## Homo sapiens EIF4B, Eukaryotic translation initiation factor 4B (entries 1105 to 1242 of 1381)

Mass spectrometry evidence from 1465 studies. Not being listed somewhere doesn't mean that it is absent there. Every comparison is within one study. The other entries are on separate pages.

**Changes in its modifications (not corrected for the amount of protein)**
K557 acetylation (P23588): HDAC3 knockout with catalytically inactive HDAC3 vs wild type [human HAP1 cells]: 1.6x lower (n=3)
S131 phosphorylation (P23588): 18 nM carfilzomib (24 h) vs DMSO [human MM.1S multiple myeloma cells]: 11x higher (n=3)
S131 phosphorylation (P23588): vvDD-IL2 vaccinia virus infection vs mock [human PANC-1 pancreatic carcinoma cells]: 1.4x higher (n=4)
S16 phosphorylation (P23588): 30 min anti-IgM stimulation vs unstimulated, both with DMSO solvent [human BL-2 Burkitt lymphoma cells]: 2.4x higher (n=2)
S16 phosphorylation (P23588): 10% serum (10 min) vs untreated [human BT-474 cells]: 2x higher (n=4)
S16 phosphorylation (P23588): 10% serum (10 min) vs untreated [human cardiac myocytes (HCM) in culture]: 3.9x higher (n=4)
S16 phosphorylation (P23588): 10% serum (10 min) vs untreated [human DLD-1 cells]: 8.5x higher (n=4)
S16 phosphorylation (P23588): 10% serum (10 min) vs untreated [human ML-1 cells]: 4.4x higher (n=4)
S16 phosphorylation (P23588): okadaic acid vs untreated [human retinal pigment epithelial cells]: 6.4x higher (n=3)
S16 phosphorylation (P23588): trametinib (1 µM, 2 h) vs DMSO [human WM239a melanoma cells stably expressing BRAF V600E]: 4.6x lower (n=4)
S183 phosphorylation (P23588): vvDD-IL2 vaccinia virus infection vs mock [human PANC-1 pancreatic carcinoma cells]: 2.5x higher (n=4)
S192 phosphorylation (P23588): okadaic acid vs untreated [human retinal pigment epithelial cells]: 2.4x higher (n=3)
S192 phosphorylation (P23588): 8 days vs 0 min of differentiation [human pluripotent stem cells differentiating into cerebral organoids]: 1.5x lower (n=4)
S192 phosphorylation (P23588): LB-100 (4 µM, 12 h) vs untreated [human SW-480 colorectal adenocarcinoma cells]: 2.8x higher (n=4)
S207 phosphorylation (P23588): 30 min anti-IgM stimulation vs unstimulated, both with DMSO solvent [human BL-2 Burkitt lymphoma cells]: 1.6x lower (n=2)
S207 phosphorylation (P23588): 10% serum (10 min) vs untreated [human BT-474 cells]: 5.8x lower (n=4)
S207 phosphorylation (P23588): 10% serum (10 min) vs untreated [human MIA PaCa-2 cells]: 3.4x lower (n=4)
S207 phosphorylation (P23588): brigatinib (2.5 µM, 1 h) vs untreated [human OVCAR-8 ovarian cancer cells]: 1.6x lower (n=3)
S207 phosphorylation (P23588): brigatinib (2.5 µM, 24 h) vs untreated [human OVCAR-8 ovarian cancer cells]: 1.5x lower (n=3)
S207 phosphorylation (P23588): USP7 inhibitor (2 h) vs untreated [human retinal pigment epithelial cells]: 1.6x higher (n=3)
S207 phosphorylation (P23588): USP7 inhibitor (4 h) vs untreated [human retinal pigment epithelial cells]: 1.8x higher (n=2)
S207 phosphorylation (P23588): okadaic acid vs untreated [human retinal pigment epithelial cells]: 2.4x higher (n=3)
S207 phosphorylation (P23588): LB-100 (4 µM, 12 h) vs untreated [human SW-480 colorectal adenocarcinoma cells]: 2.4x higher (n=4)
S219 phosphorylation (P23588): orthochromatic stage vs polychromatophilic stage [FACS-sorted erythroid cells from in vitro differentiation of human CD34+ hematopoietic stem and progenitor cells]: 2.3x lower (n=4)
S219 phosphorylation (P23588): MRTX1257 (24 h) vs DMSO [human MIA PaCa-2 pancreatic cancer cells]: 1.3x lower (n=4)
S219 phosphorylation (P23588): vvDD-IL2 vaccinia virus infection vs mock [human PANC-1 pancreatic carcinoma cells]: 2x higher (n=4)
S219 phosphorylation (P23588): okadaic acid vs untreated [human retinal pigment epithelial cells]: 3.7x higher (n=3)
S219 phosphorylation (P23588): 4 days vs 0 min of differentiation [human pluripotent stem cells differentiating into cerebral organoids]: 1.3x lower (n=4)
S219 phosphorylation (P23588): 8 days vs 0 min of differentiation [human pluripotent stem cells differentiating into cerebral organoids]: 1.6x lower (n=4)
S219 phosphorylation (P23588): LB-100 (4 µM, 12 h) vs untreated [human SW-480 colorectal adenocarcinoma cells]: 3.2x higher (n=4)
S219 phosphorylation (P23588): MRTX1257 (24 h) vs DMSO [human SW837 colorectal cancer cells]: 1.6x lower (n=4)
S219 phosphorylation (P23588): 10 µM ALGERNON (72 h) vs untreated [human U251 glioblastoma cells]: 1.8x higher (n=4)
S230 phosphorylation (P23588): 30 min anti-IgM stimulation vs unstimulated, both with DMSO solvent [human BL-2 Burkitt lymphoma cells]: 2x higher (n=2)
S230 phosphorylation (P23588): bFGF (50 ng/ml, 5 min) vs PBS, both with DMSO pretreatment [human D425 medulloblastoma cells]: 1.5x higher (n=3)
S230 phosphorylation (P23588): bFGF (50 ng/ml, 5 min) vs PBS, both with Prostetin pretreatment [human D425 medulloblastoma cells]: 1.6x higher (n=3)
S230 phosphorylation (P23588): 10% serum (10 min) vs untreated [human HaCaT cells]: 5x higher (n=4)
S230 phosphorylation (P23588): okadaic acid vs untreated [human retinal pigment epithelial cells]: 7.9x higher (n=3)
S230 phosphorylation (P23588): LB-100 (4 µM, 12 h) vs untreated [human SW-480 colorectal adenocarcinoma cells]: 3.9x higher (n=4)
S263 phosphorylation (P23588): okadaic acid vs untreated [human retinal pigment epithelial cells]: 3.2x higher (n=3)
S263 phosphorylation (P23588): DYRK1B-SFB overexpression (doxycycline, 36 h) vs DYRK1B control line [human RPE1 epithelial cells]: 1.4x higher (n=2)
S283 phosphorylation (P23588): 30 min anti-IgM stimulation vs unstimulated, both with DMSO solvent [human BL-2 Burkitt lymphoma cells]: 1.7x higher (n=2)
S283 phosphorylation (P23588): Humanin (200 nM, 12 h) vs untreated [patient-derived glioblastoma stem-like cells grown in culture]: 2x higher (n=3)
S283 phosphorylation (P23588): lapatinib (24 h) vs DMSO [human OE19 oesophageal adenocarcinoma cells]: 3.1x lower (n=3)
S283 phosphorylation (P23588): cisplatin for 24 h vs untreated, V5 control cells [human OVCAR5 ovarian cancer cells]: 2.9x lower (n=4)
S283 phosphorylation (P23588): cisplatin for 24 h vs untreated, V5-CT45 cells [human OVCAR5 ovarian cancer cells]: 3.8x lower (n=4)
S283 phosphorylation (P23588): vvDD-IL2 vaccinia virus infection vs mock [human PANC-1 pancreatic carcinoma cells]: 1.5x lower (n=4)
S283 phosphorylation (P23588): USP7 inhibitor (2 h) vs untreated [human retinal pigment epithelial cells]: 1.9x higher (n=3)
S283 phosphorylation (P23588): USP7 inhibitor (4 h) vs untreated [human retinal pigment epithelial cells]: 3.3x higher (n=2)
S283 phosphorylation (P23588): okadaic acid vs untreated [human retinal pigment epithelial cells]: 4.3x higher (n=3)
S283 phosphorylation (P23588): DYRK1B-SFB overexpression (doxycycline, 36 h) vs DYRK1B control line [human RPE1 epithelial cells]: 1.5x higher (n=2)
S283 phosphorylation (P23588): LB-100 (4 µM, 12 h) vs untreated [human SW-480 colorectal adenocarcinoma cells]: 2x higher (n=4)
S309 phosphorylation (P23588): okadaic acid vs untreated [human retinal pigment epithelial cells]: 2.5x higher (n=3)
S312 phosphorylation (P23588): 10% serum (10 min) vs untreated [human BT-474 cells]: 8.2x lower (n=4)
S312 phosphorylation (P23588): 10% serum (10 min) vs untreated [human cardiac myocytes (HCM) in culture]: 1.6x lower (n=4)
S312 phosphorylation (P23588): 10% serum (10 min) vs untreated [human ML-1 cells]: 6.6x lower (n=4)
S312 phosphorylation (P23588): brigatinib (2.5 µM, 24 h) vs untreated [human OVCAR-8 ovarian cancer cells]: 2.5x lower (n=3)
S312 phosphorylation (P23588): USP7 inhibitor (4 h) vs untreated [human retinal pigment epithelial cells]: 1.7x higher (n=2)
S312 phosphorylation (P23588): okadaic acid vs untreated [human retinal pigment epithelial cells]: 2.6x higher (n=3)
S312 phosphorylation (P23588): DYRK1B-SFB overexpression (doxycycline, 36 h) vs DYRK1B control line [human RPE1 epithelial cells]: 2.1x higher (n=2)
S350 phosphorylation (P23588): vvDD-IL2 vaccinia virus infection vs mock [human PANC-1 pancreatic carcinoma cells]: 2.5x higher (n=4)
S352 phosphorylation (P23588): vvDD-IL2 vaccinia virus infection vs mock [human PANC-1 pancreatic carcinoma cells]: 2.8x higher (n=4)
S359 phosphorylation (P23588): 10% serum (10 min) vs untreated [human BT-474 cells]: 6.7x lower (n=4)
S359 phosphorylation (P23588): cisplatin for 24 h vs untreated, V5 control cells [human OVCAR5 ovarian cancer cells]: quantified only in V5 untreated (n=4)
S359 phosphorylation (P23588): cisplatin for 24 h vs untreated, V5-CT45 cells [human OVCAR5 ovarian cancer cells]: quantified only in CT45 untreated (n=4)
S359 phosphorylation (P23588): USP7 inhibitor (2 h) vs untreated [human retinal pigment epithelial cells]: 1.4x higher (n=3)
S359 phosphorylation (P23588): USP7 inhibitor (4 h) vs untreated [human retinal pigment epithelial cells]: 1.8x higher (n=2)
S359 phosphorylation (P23588): okadaic acid vs untreated [human retinal pigment epithelial cells]: 4.7x higher (n=3)
S359 phosphorylation (P23588): DYRK1B-SFB overexpression (doxycycline, 36 h) vs DYRK1B control line [human RPE1 epithelial cells]: 1.8x higher (n=2)
S406 phosphorylation (P23588): hypoxia and glucose deprivation vs normoxia and glucose-replete [human 5637 bladder cancer cells]: 5.6x lower (n=3)
S406 phosphorylation (P23588): 10% serum (10 min) vs untreated [human cardiac myocytes (HCM) in culture]: 1.9x higher (n=4)
S406 phosphorylation (P23588): cardiac progenitor cell EVs (30 min) vs PBS [human HMEC-1 microvascular endothelial cells]: 1.9x higher (n=3)
S406 phosphorylation (P23588): okadaic acid vs untreated [human retinal pigment epithelial cells]: 1.4x higher (n=3)
S406 phosphorylation (P23588): MRTX1257 (24 h) vs DMSO [human SW837 colorectal cancer cells]: 1.4x lower (n=4)
S406 phosphorylation (P23588): MRTX1257 (72 h) vs DMSO [human SW837 colorectal cancer cells]: 1.4x lower (n=4)
S406 phosphorylation (P23588): hypoxia and glucose deprivation vs normoxia and glucose-replete [human T24 bladder cancer cells]: 2x lower (n=3)
S409 phosphorylation (P23588): hypoxia and glucose deprivation vs normoxia and glucose-replete [human 5637 bladder cancer cells]: 2.3x lower (n=3)
S409 phosphorylation (P23588): CT45 siRNA vs control siRNA, untreated [human 59M ovarian cancer cells]: 1.9x higher (n=4)
S409 phosphorylation (P23588): CT45 siRNA vs control siRNA, carboplatin [human 59M ovarian cancer cells]: 6.1x higher (n=4)
S409 phosphorylation (P23588): 10% serum (10 min) vs untreated [human cardiac myocytes (HCM) in culture]: 1.9x higher (n=4)
S409 phosphorylation (P23588): activation for 6 h vs unstimulated [human Jurkat T cells]: 1.9x higher (n=3)
S409 phosphorylation (P23588): long-term estrogen-deprived (LTED) vs parental, both serum-starved and unstimulated [human MCF7 breast cancer cells]: 7.2x higher (n=3)
S409 phosphorylation (P23588): okadaic acid vs untreated [human retinal pigment epithelial cells]: 1.4x higher (n=3)
S409 phosphorylation (P23588): DYRK1B-SFB overexpression (doxycycline, 36 h) vs DYRK1B control line [human RPE1 epithelial cells]: 2.1x lower (n=2)
S409 phosphorylation (P23588): hypoxia and glucose deprivation vs normoxia and glucose-replete [human T24 bladder cancer cells]: 3.7x lower (n=3)
S409 phosphorylation (P23588): trametinib (1 µM, 2 h) vs DMSO [human WM239a melanoma cells stably expressing BRAF V600E]: 3.5x higher (n=4)
S418 phosphorylation (P23588): 14H SGK inhibitor vs DMSO, both with IGF1 [human HEK293 cells]: 2.1x higher (n=3)
S418 phosphorylation (P23588): vvDD-IL2 vaccinia virus infection vs mock [human PANC-1 pancreatic carcinoma cells]: 1.5x higher (n=4)
S418 phosphorylation (P23588): USP7 inhibitor (4 h) vs untreated [human retinal pigment epithelial cells]: 1.4x lower (n=2)
S418 phosphorylation (P23588): DYRK1B-SFB overexpression (doxycycline, 36 h) vs DYRK1B control line [human RPE1 epithelial cells]: 1.4x lower (n=2)
S418 phosphorylation (P23588): LB-100 (4 µM, 12 h) vs untreated [human SW-480 colorectal adenocarcinoma cells]: 2.8x higher (n=4)
S422 phosphorylation (P23588): CT45 siRNA vs control siRNA, carboplatin [human 59M ovarian cancer cells]: 2.4x higher (n=4)
S422 phosphorylation (P23588): 30 min anti-IgM stimulation vs unstimulated, both with DMSO solvent [human BL-2 Burkitt lymphoma cells]: 1.7x higher (n=2)
S422 phosphorylation (P23588): 10% serum (10 min) vs untreated [human HaCaT cells]: 2.7x higher (n=4)
S422 phosphorylation (P23588): 14H SGK inhibitor vs DMSO, both with IGF1 [human HEK293 cells]: 1.5x higher (n=3)
S422 phosphorylation (P23588): monkeypox virus infection (12 h) vs mock [human foreskin fibroblast HFF-1 cells]: 1.6x higher (n=5)
S422 phosphorylation (P23588): monkeypox virus infection (24 h) vs mock [human foreskin fibroblast HFF-1 cells]: 3.2x higher (n=5)
S422 phosphorylation (P23588): doxycycline-induced KRAS G12D vs vehicle [human iPSC-derived alveolar epithelial type 2 cells carrying doxycycline-inducible KRAS G12D]: 1.5x higher (n=4)
S422 phosphorylation (P23588): MRTX1257 (24 h) vs DMSO [human MIA PaCa-2 pancreatic cancer cells]: 1.5x lower (n=4)
S422 phosphorylation (P23588): 10% serum (10 min) vs untreated [human ML-1 cells]: 2.2x higher (n=4)
S422 phosphorylation (P23588): cisplatin for 24 h vs untreated, V5-CT45 cells [human OVCAR5 ovarian cancer cells]: 4.2x higher (n=4)
S422 phosphorylation (P23588): vvDD-IL2 vaccinia virus infection vs mock [human PANC-1 pancreatic carcinoma cells]: 1.5x higher (n=4)
S422 phosphorylation (P23588): copanlisib (24 h) vs vehicle control (24 h) [human pancreatic ductal adenocarcinoma cells]: 2.1x lower (n=3)
S422 phosphorylation (P23588): copanlisib plus subasumstat (24 h) vs vehicle control (24 h) [human pancreatic ductal adenocarcinoma cells]: 2.3x lower (n=3)
S422 phosphorylation (P23588): USP7 inhibitor (2 h) vs untreated [human retinal pigment epithelial cells]: 1.4x lower (n=3)
S422 phosphorylation (P23588): USP7 inhibitor (4 h) vs untreated [human retinal pigment epithelial cells]: 1.5x lower (n=2)
S422 phosphorylation (P23588): DYRK1A(WT)-SFB overexpression vs parental [human RPE-1 retinal pigment epithelial cells]: 1.4x lower (n=4)
S422 phosphorylation (P23588): kinase-dead DYRK1A(K188R)-SFB vs wild-type DYRK1A-SFB overexpression [human RPE-1 retinal pigment epithelial cells]: 1.8x higher (n=4)
S422 phosphorylation (P23588): SCF (8 min) vs untreated [human skin-derived mast cells cultured from skin]: 28x higher (n=3)
S422 phosphorylation (P23588): SCF (30 min) vs untreated [human skin-derived mast cells cultured from skin]: 19x higher (n=3)
S422 phosphorylation (P23588): SCF (8 min) vs untreated [human skin-derived mast cells cultured from foreskin tissue]: 28x higher (n=3)
S422 phosphorylation (P23588): SCF (30 min) vs untreated [human skin-derived mast cells cultured from foreskin tissue]: 19x higher (n=3)
S422 phosphorylation (P23588): LB-100 (4 µM, 12 h) vs untreated [human SW-480 colorectal adenocarcinoma cells]: 1.6x higher (n=4)
S422 phosphorylation (P23588): MRTX1257 (24 h) vs DMSO [human SW837 colorectal cancer cells]: 1.6x lower (n=4)
S424 phosphorylation (P23588): 30 min anti-IgM stimulation vs unstimulated, both with DMSO solvent [human BL-2 Burkitt lymphoma cells]: 1.4x higher (n=2)
S424 phosphorylation (P23588): MRTX1257 (24 h) vs DMSO [human NCI-H358 lung cancer cells]: 3.8x lower (n=4)
S424 phosphorylation (P23588): doxycycline-induced KRAS G12D vs vehicle [human iPSC-derived alveolar epithelial type 2 cells carrying doxycycline-inducible KRAS G12D]: 1.5x higher (n=4)
S424 phosphorylation (P23588): copanlisib (24 h) vs vehicle control (24 h) [human pancreatic ductal adenocarcinoma cells]: 2.6x lower (n=3)
S424 phosphorylation (P23588): copanlisib plus subasumstat (24 h) vs vehicle control (24 h) [human pancreatic ductal adenocarcinoma cells]: 2.7x lower (n=3)
S424 phosphorylation (P23588): USP7 inhibitor (4 h) vs untreated [human retinal pigment epithelial cells]: 1.3x lower (n=2)
S424 phosphorylation (P23588): okadaic acid vs untreated [human retinal pigment epithelial cells]: 1.3x higher (n=3)
S424 phosphorylation (P23588): MRTX1257 (24 h) vs DMSO [human SW837 colorectal cancer cells]: 2.5x lower (n=4)
S425 phosphorylation (P23588): CT45 siRNA vs control siRNA, untreated [human 59M ovarian cancer cells]: 1.8x higher (n=4)
S425 phosphorylation (P23588): 30 min anti-IgM stimulation vs unstimulated, both with DMSO solvent [human BL-2 Burkitt lymphoma cells]: 1.9x higher (n=2)
S425 phosphorylation (P23588): 14H SGK inhibitor vs DMSO, both with IGF1 [human HEK293 cells]: 1.5x higher (n=3)
S425 phosphorylation (P23588): monkeypox virus infection (12 h) vs mock [human foreskin fibroblast HFF-1 cells]: 2.1x higher (n=5)
S425 phosphorylation (P23588): doxycycline-induced KRAS G12D vs vehicle [human iPSC-derived alveolar epithelial type 2 cells carrying doxycycline-inducible KRAS G12D]: 1.4x higher (n=4)
S425 phosphorylation (P23588): cisplatin for 24 h vs untreated, V5-CT45 cells [human OVCAR5 ovarian cancer cells]: 2x higher (n=4)
S425 phosphorylation (P23588): copanlisib (24 h) vs vehicle control (24 h) [human pancreatic ductal adenocarcinoma cells]: 2.8x lower (n=3)
S425 phosphorylation (P23588): copanlisib plus subasumstat (24 h) vs vehicle control (24 h) [human pancreatic ductal adenocarcinoma cells]: 3.3x lower (n=3)
S425 phosphorylation (P23588): okadaic acid vs untreated [human retinal pigment epithelial cells]: 1.8x higher (n=3)
S425 phosphorylation (P23588): kinase-dead DYRK1A(K188R)-SFB vs wild-type DYRK1A-SFB overexpression [human RPE-1 retinal pigment epithelial cells]: 1.7x higher (n=4)
S425 phosphorylation (P23588): SCF (8 min) vs untreated [human skin-derived mast cells cultured from skin]: quantified only in SCF 8 min (n=3)
S425 phosphorylation (P23588): SCF (30 min) vs untreated [human skin-derived mast cells cultured from skin]: quantified only in SCF 30 min (n=3)
S425 phosphorylation (P23588): SCF (8 min) vs untreated [human skin-derived mast cells cultured from foreskin tissue]: quantified only in SCF 8 min (n=3)
S425 phosphorylation (P23588): SCF (30 min) vs untreated [human skin-derived mast cells cultured from foreskin tissue]: quantified only in SCF 30 min (n=3)
S425 phosphorylation (P23588): MRTX1257 (72 h) vs DMSO [human SW837 colorectal cancer cells]: 1.9x higher (n=4)
S425 phosphorylation (P23588): hypoxia and glucose deprivation vs normoxia and glucose-replete [human T24 bladder cancer cells]: 2.5x lower (n=3)
S430 phosphorylation (P23588): vvDD-IL2 vaccinia virus infection vs mock [human PANC-1 pancreatic carcinoma cells]: 4.3x higher (n=4)